**Neurospora crassa NCU06039 WD repeat protein**

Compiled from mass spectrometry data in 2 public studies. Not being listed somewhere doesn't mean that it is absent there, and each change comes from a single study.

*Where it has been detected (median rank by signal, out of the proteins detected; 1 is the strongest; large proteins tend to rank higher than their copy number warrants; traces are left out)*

* conidia; #1400 of 3600 (1 study)
* cultured cells; #1500 of 3600 (1 study)
* mycelium; #1800 of 3600 (1 study)